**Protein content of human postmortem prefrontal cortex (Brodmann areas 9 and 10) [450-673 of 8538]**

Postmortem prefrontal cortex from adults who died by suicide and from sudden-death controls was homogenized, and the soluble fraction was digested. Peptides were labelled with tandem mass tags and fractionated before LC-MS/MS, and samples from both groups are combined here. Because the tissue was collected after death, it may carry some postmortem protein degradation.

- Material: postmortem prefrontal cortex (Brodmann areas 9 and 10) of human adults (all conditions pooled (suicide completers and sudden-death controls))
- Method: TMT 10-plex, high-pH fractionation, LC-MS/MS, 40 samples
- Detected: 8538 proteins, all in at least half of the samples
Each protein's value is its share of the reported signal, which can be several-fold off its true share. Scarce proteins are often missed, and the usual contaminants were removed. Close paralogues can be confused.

| rank | gene | protein id | name | share (%) |
| --- | --- | --- | --- | --- |
| 450 | ST13 | P50502 | Hsc70-interacting protein | 0.044 |
| 451 | SLC25A22 | Q9H936 | Mitochondrial glutamate carrier 1 | 0.044 |
| 452 | RABEP1 | Q15276 | Rab GTPase-binding effector protein 1 | 0.044 |
| 453 | DCTN2 | Q13561 | Dynactin subunit 2 | 0.044 |
| 454 | ILF3 | Q12906 | Interleukin enhancer-binding factor 3 | 0.044 |
| 455 | ALDH9A1 | P49189 | 4-trimethylaminobutyraldehyde dehydrogenase | 0.043 |
| 456 | VAPB | O95292 | Vesicle-associated membrane protein-associated protein B/C | 0.043 |
| 457 | AIFM1 | O95831 | Apoptosis-inducing factor 1, mitochondrial | 0.043 |
| 458 | CNTNAP1 | P78357 | Contactin-associated protein 1 | 0.043 |
| 459 | GPM6B | Q13491 | Neuronal membrane glycoprotein M6-b | 0.043 |
| 460 | ALDH7A1 | P49419 | Alpha-aminoadipic semialdehyde dehydrogenase | 0.043 |
| 461 | PURA | Q00577 | Transcriptional activator protein Pur-alpha | 0.043 |
| 462 | IQSEC1 | Q6DN90 | IQ motif and SEC7 domain-containing protein 1 | 0.043 |
| 463 | ADD3 | Q9UEY8 | Gamma-adducin | 0.043 |
| 464 | PYGM | P11217 | Glycogen phosphorylase, muscle form | 0.043 |
| 465 | SNCG | O76070 | Gamma-synuclein | 0.043 |
| 466 | MPRIP | H0Y2S9 | Myosin phosphatase Rho-interacting protein | 0.042 |
| 467 | KIF1A | Q12756 | Kinesin-like protein KIF1A | 0.042 |
| 468 | GPM6A | P51674 | Neuronal membrane glycoprotein M6-a | 0.042 |
| 469 | CDC37 | Q16543 | Hsp90 co-chaperone Cdc37 | 0.042 |
| 470 | FARSA | K7ER00 | Phenylalanine--tRNA ligase alpha subunit | 0.042 |
| 471 | VAPA | Q9P0L0 | Vesicle-associated membrane protein-associated protein A | 0.042 |
| 472 | NEGR1 | Q7Z3B1 | Neuronal growth regulator 1 | 0.042 |
| 473 | BSG | P35613 | Basigin | 0.042 |
| 474 | NRXN3 | Q9Y4C0 | Neurexin-3 | 0.042 |
| 475 | MT-CO2 | P00403 | Cytochrome c oxidase subunit 2 | 0.042 |
| 476 | HUWE1 | Q7Z6Z7 | E3 ubiquitin-protein ligase HUWE1 | 0.042 |
| 477 | NDUFA4 | O00483 | Cytochrome c oxidase subunit NDUFA4 | 0.041 |
| 478 | PREP | P48147 | Prolyl endopeptidase | 0.041 |
| 479 | CAMK2D | E9PF82 | Calcium/calmodulin-dependent protein kinase type II subunit delta | 0.041 |
| 480 | ETFB | P38117 | Electron transfer flavoprotein subunit beta | 0.041 |
| 481 | GARS1 | P41250 | Glycine--tRNA ligase | 0.041 |
| 482 | CACYBP | Q9HB71 | Calcyclin-binding protein | 0.041 |
| 483 | CISD1 | Q9NZ45 | CDGSH iron-sulfur domain-containing protein 1 | 0.041 |
| 484 | SLC17A7 | Q9P2U7 | Vesicular glutamate transporter 1 | 0.041 |
| 485 | IQSEC2 | Q5JU85 | IQ motif and SEC7 domain-containing protein 2 | 0.041 |
| 486 | MYCBP2 | O75592 | E3 ubiquitin-protein ligase MYCBP2 | 0.041 |
| 487 | ATP5ME | P56385 | ATP synthase F(0) complex subunit e, mitochondrial | 0.041 |
| 488 | PPFIA2 | G3V200 | Liprin-alpha-2 | 0.041 |
| 489 | FLNB | O75369 | Filamin-B | 0.041 |
| 490 | CDC42 | P60953 | Cell division control protein 42 homolog | 0.041 |
| 491 | PARP1 | P09874 | Poly [ADP-ribose] polymerase 1 | 0.041 |
| 492 | DDX1 | Q92499 | ATP-dependent RNA helicase DDX1 | 0.041 |
| 493 | TRAP1 | Q12931 | Heat shock protein 75 kDa, mitochondrial | 0.041 |
| 494 | CSDE1 | O75534 | Cold shock domain-containing protein E1 | 0.04 |
| 495 | MAPRE2 | Q15555 | Microtubule-associated protein RP/EB family member 2 | 0.04 |
| 496 | PTPRD | P23468 | Receptor-type tyrosine-protein phosphatase delta | 0.04 |
| 497 | NCAN | O14594 | Neurocan core protein | 0.04 |
| 498 | HSD17B4 | P51659 | Peroxisomal multifunctional enzyme type 2 | 0.04 |
| 499 | DNM3 | Q9UQ16 | Dynamin-3 | 0.04 |
| 500 | TPM4 | P67936 | Tropomyosin alpha-4 chain | 0.04 |
| 501 | TRIO | O75962 | Triple functional domain protein | 0.04 |
| 502 | RPS3A | P61247 | Small ribosomal subunit protein eS1 | 0.04 |
| 503 | ICAM5 | Q9UMF0 | Intercellular adhesion molecule 5 | 0.04 |
| 504 | KIAA0513 | O60268 | Uncharacterized protein KIAA0513 | 0.04 |
| 505 | ALDH4A1 | P30038 | Delta-1-pyrroline-5-carboxylate dehydrogenase, mitochondrial | 0.04 |
| 506 | MADD | Q8WXG6 | MAP kinase-activating death domain protein | 0.04 |
| 507 | RAB7A | P51149 | Ras-related protein Rab-7a | 0.04 |
| 508 | ACACA | Q13085 | Acetyl-CoA carboxylase 1 | 0.039 |
| 509 | AP3D1 | O14617 | AP-3 complex subunit delta-1 | 0.039 |
| 510 | SFPQ | P23246 | Splicing factor, proline- and glutamine-rich | 0.039 |
| 511 | A2M | P01023 | Alpha-2-macroglobulin | 0.039 |
| 512 | PABPC1 | P11940 | Polyadenylate-binding protein 1 | 0.039 |
| 513 | NBEA | F5GXV7 | Neurobeachin | 0.039 |
| 514 | RHOA | P61586 | Transforming protein RhoA | 0.039 |
| 515 | HOMER1 | Q86YM7 | Homer protein homolog 1 | 0.039 |
| 516 | RPS3 | P23396 | Small ribosomal subunit protein uS3 | 0.039 |
| 517 | ABAT | H3BRN4 | 4-aminobutyrate aminotransferase, mitochondrial | 0.039 |
| 518 | GPRIN1 | Q7Z2K8 | G protein-regulated inducer of neurite outgrowth 1 | 0.039 |
| 519 | PLXNA1 | Q9UIW2 | Plexin-A1 | 0.039 |
| 520 | DBN1 | Q16643 | Drebrin | 0.038 |
| 521 | H3-3A | P84243 | Histone H3.3 | 0.038 |
| 522 | RAB11B | Q15907 | Ras-related protein Rab-11B | 0.038 |
| 523 | KLC1 | Q07866 | Kinesin light chain 1 | 0.038 |
| 524 | NDUFS2 | O75306 | NADH dehydrogenase [ubiquinone] iron-sulfur protein 2, mitochondrial | 0.038 |
| 525 | SELENBP1 | Q13228 | Methanethiol oxidase | 0.038 |
| 526 | RAP1B | P61224 | Ras-related protein Rap-1b | 0.038 |
| 527 | COX6C | P09669 | Cytochrome c oxidase subunit 6C | 0.038 |
| 528 | PDIA4 | P13667 | Protein disulfide-isomerase A4 | 0.038 |
| 529 | ATAD3A | Q9NVI7 | ATPase family AAA domain-containing protein 3A | 0.038 |
| 530 | FTL | P02792 | Ferritin light chain | 0.038 |
| 531 | LAMA2 | P24043 | Laminin subunit alpha-2 | 0.038 |
| 532 | TALDO1 | P37837 | Transaldolase | 0.038 |
| 533 | RTCB | Q9Y3I0 | RNA-splicing ligase RtcB homolog | 0.038 |
| 534 | SGIP1 | Q9BQI5 | SH3-containing GRB2-like protein 3-interacting protein 1 | 0.038 |
| 535 | SLC3A2 | P08195 | Amino acid transporter heavy chain SLC3A2 | 0.038 |
| 536 | RAB14 | P61106 | Ras-related protein Rab-14 | 0.037 |
| 537 | PHF24 | Q9UPV7 | PHD finger protein 24 | 0.037 |
| 538 | ARHGEF2 | V9GYM8 | Rho guanine nucleotide exchange factor 2 | 0.037 |
| 539 | GNAZ | P19086 | Guanine nucleotide-binding protein G(z) subunit alpha | 0.037 |
| 540 | XRCC6 | P12956 | X-ray repair cross-complementing protein 6 | 0.037 |
| 541 | PSMC3 | P17980 | 26S proteasome regulatory subunit 6A | 0.037 |
| 542 | PDE2A | O00408 | cGMP-dependent 3',5'-cyclic phosphodiesterase | 0.037 |
| 543 | SKP1 | E5RJR5 | S-phase kinase-associated protein 1 | 0.037 |
| 544 | PA2G4 | Q9UQ80 | Proliferation-associated protein 2G4 | 0.037 |
| 545 | GATD3 | P0DPI2 | Glutamine amidotransferase-like class 1 domain-containing protein 3, mitochondrial | 0.037 |
| 546 | ARHGEF7 | Q14155 | Rho guanine nucleotide exchange factor 7 | 0.037 |
| 547 | IARS2 | Q9NSE4 | Isoleucine--tRNA ligase, mitochondrial | 0.037 |
| 548 | ACTR3 | P61158 | Actin-related protein 3 | 0.037 |
| 549 | LGALS1 | P09382 | Galectin-1 | 0.037 |
| 550 | EIF3A | Q14152 | Eukaryotic translation initiation factor 3 subunit A | 0.037 |
| 551 | NUDC | Q9Y266 | Nuclear migration protein nudC | 0.037 |
| 552 | DBT | P11182 | Lipoamide acyltransferase component of branched-chain alpha-keto acid dehydrogenase complex, mitochondrial | 0.037 |
| 553 | LAMB2 | P55268 | Laminin subunit beta-2 | 0.036 |
| 554 | PTPN11 | Q06124 | Tyrosine-protein phosphatase non-receptor type 11 | 0.036 |
| 555 | NCDN | Q9UBB6 | Neurochondrin | 0.036 |
| 556 | ABR | Q12979 | Active breakpoint cluster region-related protein | 0.036 |
| 557 | CRAT | P43155 | Carnitine O-acetyltransferase | 0.036 |
| 558 | ME3 | Q16798 | NADP-dependent malic enzyme, mitochondrial | 0.036 |
| 559 | SFXN1 | Q9H9B4 | Sideroflexin-1 | 0.036 |
| 560 | SOD2 | P04179 | Superoxide dismutase [Mn], mitochondrial | 0.036 |
| 561 | NRXN1 | Q9ULB1 | Neurexin-1 | 0.036 |
| 562 | ETFA | P13804 | Electron transfer flavoprotein subunit alpha, mitochondrial | 0.036 |
| 563 | SYT7 | O43581 | Synaptotagmin-7 | 0.036 |
| 564 | PRDX3 | P30048 | Thioredoxin-dependent peroxide reductase, mitochondrial | 0.036 |
| 565 | SND1 | Q7KZF4 | Staphylococcal nuclease domain-containing protein 1 | 0.036 |
| 566 | GLOD4 | F6TLX2 | Glyoxalase domain-containing protein 4 | 0.036 |
| 567 | AGL | P35573 | Glycogen debranching enzyme | 0.036 |
| 568 | HTT | P42858 | Huntingtin | 0.036 |
| 569 | LAMC1 | P11047 | Laminin subunit gamma-1 | 0.035 |
| 570 | CAMK4 | Q16566 | Calcium/calmodulin-dependent protein kinase type IV | 0.035 |
| 571 | PSAP | B1AVU8 | Saposin-D | 0.035 |
| 572 | PRKAR2A | P13861 | cAMP-dependent protein kinase type II-alpha regulatory subunit | 0.035 |
| 573 | NME1-NME2 | Q32Q12 | Nucleoside diphosphate kinase | 0.035 |
| 574 | YARS1 | P54577 | Tyrosine--tRNA ligase, cytoplasmic | 0.035 |
| 575 | AGAP2 | Q99490 | Arf-GAP with GTPase, ANK repeat and PH domain-containing protein 2 | 0.035 |
| 576 | REEP5 | Q00765 | Receptor expression-enhancing protein 5 | 0.035 |
| 577 | PGD | P52209 | 6-phosphogluconate dehydrogenase, decarboxylating | 0.035 |
| 578 | KBTBD11 | O94819 | Kelch repeat and BTB domain-containing protein 11 | 0.035 |
| 579 | RPL3 | P39023 | Large ribosomal subunit protein uL3 | 0.035 |
| 580 | CHL1 | O00533 | Neural cell adhesion molecule L1-like protein | 0.035 |
| 581 | NIPSNAP1 | Q9BPW8 | Protein NipSnap homolog 1 | 0.035 |
| 582 | FMNL2 | Q96PY5 | Formin-like protein 2 | 0.035 |
| 583 | WNK1 | Q9H4A3 | Serine/threonine-protein kinase WNK1 | 0.035 |
| 584 | MAPRE3 | Q9UPY8 | Microtubule-associated protein RP/EB family member 3 | 0.035 |
| 585 | SLC4A10 | Q6U841 | Sodium-driven chloride bicarbonate exchanger | 0.035 |
| 586 | STRAP | Q9Y3F4 | Serine-threonine kinase receptor-associated protein | 0.035 |
| 587 | GSTP1 | P09211 | Glutathione S-transferase P | 0.035 |
| 588 | SOD1 | P00441 | Superoxide dismutase [Cu-Zn] | 0.034 |
| 589 | GRIA3 | P42263 | Glutamate receptor 3 | 0.034 |
| 590 | ATP5PF | P18859 | ATP synthase peripheral stalk subunit F6, mitochondrial | 0.034 |
| 591 | USP9X | Q93008 | Ubiquitin carboxyl-terminal hydrolase 9X | 0.034 |
| 592 | NDUFB6 | O95139 | NADH dehydrogenase [ubiquinone] 1 beta subcomplex subunit 6 | 0.034 |
| 593 | UGGT1 | Q9NYU2 | UDP-glucose:glycoprotein glucosyltransferase 1 | 0.034 |
| 594 | CLDN11 | O75508 | Claudin-11 | 0.034 |
| 595 | PFN1 | P07737 | Profilin-1 | 0.034 |
| 596 | CNRIP1 | Q96F85 | CB1 cannabinoid receptor-interacting protein 1 | 0.034 |
| 597 | EPS15L1 | Q9UBC2 | Epidermal growth factor receptor substrate 15-like 1 | 0.034 |
| 598 | PITPNA | Q00169 | Phosphatidylinositol transfer protein alpha isoform | 0.034 |
| 599 | RTN1 | Q16799 | Reticulon-1 | 0.034 |
| 600 | PCBP1 | Q15365 | Poly(rC)-binding protein 1 | 0.034 |
| 601 | HNRNPD | Q14103 | Heterogeneous nuclear ribonucleoprotein D0 | 0.034 |
| 602 | CKAP4 | Q07065 | Cytoskeleton-associated protein 4 | 0.034 |
| 603 | PSMD1 | Q99460 | 26S proteasome non-ATPase regulatory subunit 1 | 0.034 |
| 604 | ATP5A1 | K7ERX7 | ATP synthase subunit alpha, mitochondrial | 0.034 |
| 605 | NDUFV2 | E7EPT4 | NADH dehydrogenase [ubiquinone] flavoprotein 2, mitochondrial | 0.034 |
| 606 | SIRT2 | Q8IXJ6 | NAD-dependent protein deacetylase sirtuin-2 | 0.034 |
| 607 | RAB1B | Q9H0U4 | Ras-related protein Rab-1B | 0.034 |
| 608 | PSMC1 | P62191 | 26S proteasome regulatory subunit 4 | 0.034 |
| 609 | PSMC2 | P35998 | 26S proteasome regulatory subunit 7 | 0.034 |
| 610 | RPN1 | P04843 | Dolichyl-diphosphooligosaccharide--protein glycosyltransferase subunit 1 | 0.033 |
| 611 | CADM3 | Q8N126 | Cell adhesion molecule 3 | 0.033 |
| 612 | KIAA1217 | Q5T5P2 | Sickle tail protein homolog | 0.033 |
| 613 | RIMS1 | Q86UR5 | Regulating synaptic membrane exocytosis protein 1 | 0.033 |
| 614 | RAB3GAP2 | Q9H2M9 | Rab3 GTPase-activating protein non-catalytic subunit | 0.033 |
| 615 | GNB5 | O14775 | Guanine nucleotide-binding protein subunit beta-5 | 0.033 |
| 616 | HP1BP3 | Q5SSJ5 | Heterochromatin protein 1-binding protein 3 | 0.033 |
| 617 | SORBS1 | Q9BX66 | Sorbin and SH3 domain-containing protein 1 | 0.033 |
| 618 | HIP1R | O75146 | Huntingtin-interacting protein 1-related protein | 0.033 |
| 619 | PIP4K2B | P78356 | Phosphatidylinositol 5-phosphate 4-kinase type-2 beta | 0.033 |
| 620 | SV2B | Q7L1I2 | Synaptic vesicle glycoprotein 2B | 0.033 |
| 621 | COX7A2L | O14548 | Cytochrome c oxidase subunit 7A2-like, mitochondrial | 0.033 |
| 622 | ARPC2 | O15144 | Actin-related protein 2/3 complex subunit 2 | 0.033 |
| 623 | ATIC | P31939 | Bifunctional purine biosynthesis protein ATIC | 0.033 |
| 624 | HNRNPA3 | P51991 | Heterogeneous nuclear ribonucleoprotein A3 | 0.033 |
| 625 | MYH11 | P35749 | Myosin-11 | 0.033 |
| 626 | SYN3 | O14994 | Synapsin-3 | 0.033 |
| 627 | NEDD8-MDP1 | S4R3E9 | Protein NEDD8-MDP1 | 0.033 |
| 628 | PSAT1 | Q9Y617 | Phosphoserine aminotransferase | 0.033 |
| 629 | DNAJC6 | O75061 | Auxilin | 0.033 |
| 630 | HSDL2 | Q6YN16 | Hydroxysteroid dehydrogenase-like protein 2 | 0.033 |
| 631 | DHX9 | Q08211 | ATP-dependent RNA helicase A | 0.032 |
| 632 | GPHN | F5H039 | Gephyrin | 0.032 |
| 633 | CA2 | P00918 | Carbonic anhydrase 2 | 0.032 |
| 634 | UNC13A | F8W059 | Protein unc-13 homolog A | 0.032 |
| 635 | DLGAP1 | O14490 | Disks large-associated protein 1 | 0.032 |
| 636 | PRKCSH | K7ELL7 | Glucosidase 2 subunit beta | 0.032 |
| 637 | KHSRP | Q92945 | Far upstream element-binding protein 2 | 0.032 |
| 638 | RAB6B | Q9NRW1 | Ras-related protein Rab-6B | 0.032 |
| 639 | VARS1 | P26640 | Valine--tRNA ligase | 0.032 |
| 640 | MAP4 | E7EVA0 | Microtubule-associated protein | 0.032 |
| 641 | AK5 | Q9Y6K8 | Adenylate kinase isoenzyme 5 | 0.032 |
| 642 | HPCAL1 | P37235 | Hippocalcin-like protein 1 | 0.032 |
| 643 | COX6B1 | P14854 | Cytochrome c oxidase subunit 6B1 | 0.032 |
| 644 | AAK1 | Q2M2I8 | AP2-associated protein kinase 1 | 0.032 |
| 645 | CPNE6 | O95741 | Copine-6 | 0.032 |
| 646 | PTK2B | Q14289 | Protein-tyrosine kinase 2-beta | 0.032 |
| 647 | ANXA2 | P07355 | Annexin A2 | 0.032 |
| 648 | PPP5C | P53041 | Serine/threonine-protein phosphatase 5 | 0.032 |
| 649 | PEA15 | Q15121 | Astrocytic phosphoprotein PEA-15 | 0.032 |
| 650 | PCCB | E7EX59 | Propionyl-CoA carboxylase beta chain, mitochondrial | 0.031 |
| 651 | PALS2 | Q9NZW5 | Protein PALS2 | 0.031 |
| 652 | PHYHIPL | Q96FC7 | Phytanoyl-CoA hydroxylase-interacting protein-like | 0.031 |
| 653 | BDH1 | Q02338 | D-beta-hydroxybutyrate dehydrogenase, mitochondrial | 0.031 |
| 654 | HNRNPL | P14866 | Heterogeneous nuclear ribonucleoprotein L | 0.031 |
| 655 | OGT | O15294 | UDP-N-acetylglucosamine--peptide N-acetylglucosaminyltransferase 110 kDa subunit | 0.031 |
| 656 | NAPA | P54920 | Alpha-soluble NSF attachment protein | 0.031 |
| 657 | DECR1 | Q16698 | 2,4-dienoyl-CoA reductase [(3E)-enoyl-CoA-producing], mitochondrial | 0.031 |
| 658 | LAP3 | P28838 | Cytosol aminopeptidase | 0.031 |
| 659 | ECH1 | Q13011 | Delta(3,5)-Delta(2,4)-dienoyl-CoA isomerase, mitochondrial | 0.031 |
| 660 | SH3GLB2 | B7ZC39 | Endophilin-B2 | 0.031 |
| 661 | MAP2K1 | Q02750 | Dual specificity mitogen-activated protein kinase kinase 1 | 0.031 |
| 662 | TIMM44 | O43615 | Mitochondrial import inner membrane translocase subunit TIM44 | 0.031 |
| 663 | RPL5 | P46777 | Large ribosomal subunit protein uL18 | 0.031 |
| 664 | RTN3 | O95197 | Reticulon-3 | 0.031 |
| 665 | NARS1 | O43776 | Asparagine--tRNA ligase, cytoplasmic | 0.031 |
| 666 | LARS1 | Q9P2J5 | Leucine--tRNA ligase, cytoplasmic | 0.031 |
| 667 | ATP6V0C | P27449 | V-type proton ATPase 16 kDa proteolipid subunit c | 0.031 |
| 668 | ADH5 | P11766 | Alcohol dehydrogenase class-3 | 0.031 |
| 669 | KPNB1 | Q14974 | Importin subunit beta-1 | 0.031 |
| 670 | WDR37 | Q9Y2I8 | WD repeat-containing protein 37 | 0.031 |
| 671 | ACADVL | P49748 | Very long-chain specific acyl-CoA dehydrogenase, mitochondrial | 0.031 |
| 672 | ALCAM | Q13740 | CD166 antigen | 0.031 |
| 673 | RAB35 | Q15286 | Ras-related protein Rab-35 | 0.031 |